Arabidopsis thaliana PER56 (Peroxidase 56) [Q9LXG3]

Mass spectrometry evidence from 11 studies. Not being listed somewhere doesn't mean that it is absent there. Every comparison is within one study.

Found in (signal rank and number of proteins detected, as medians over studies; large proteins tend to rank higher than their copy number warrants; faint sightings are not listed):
  root | #1300 of 5700 (6 studies, 820 to 2900)
  seedling | #3000 of 6100 (4 studies, 1900 to 3600)

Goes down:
  roots of 14-day-old Arabidopsis thaliana seedlings grown on MS Gelzan plates; proUBQ10::sfGFP-MfnG (OMY-producing) vs wild type: 2.4-fold (n=3)
  whole seedlings of Arabidopsis thaliana Col-0 grown 3 days in the dark; 48 h white light vs 0 h (etiolated): 1.7-fold (n=3)
  whole seedlings of Arabidopsis thaliana Col-0 grown 3 days in the dark; 72 h white light vs 0 h (etiolated): 1.6-fold (n=3)
  whole seedlings of Arabidopsis thaliana Col-0 grown 3 days in the dark; 96 h white light vs 0 h (etiolated): 2.1-fold (n=3)
  Arabidopsis thaliana plants; carbon starvation vs control with carbon, in atg5 knockout: 1.7-fold (n=4)